Monooxygenase family protein (SAUSA300_2255) in Staphylococcus aureus [A0A0H2XIU2]

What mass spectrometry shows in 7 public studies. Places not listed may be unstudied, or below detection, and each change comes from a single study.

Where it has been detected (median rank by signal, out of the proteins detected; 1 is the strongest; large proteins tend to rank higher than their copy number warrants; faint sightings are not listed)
cultured cells	rank 520 of 1400 (7 studies, 240 to 640)

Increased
growth on bovine serum vs growth on BHI [Staphylococcus aureus JE2 (MRSA) cultures grown on agar]: 2.1-fold (n=5)

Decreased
6 h vs 3 h of growth [cells of Staphylococcus aureus USA300 LAC grown in TSB]: 1.6-fold (n=4)
16 h vs 3 h of growth [cells of Staphylococcus aureus USA300 LAC grown in TSB]: 1.7-fold (n=4)
6 h vs 3 h of growth [secreted proteins from Staphylococcus aureus USA300 LAC cultures grown in TSB]: quantified only in 3 h (n=4)
growth in milk vs growth on bovine serum [Staphylococcus aureus JE2 (MRSA) cultures grown on agar]: 2.1-fold (n=5)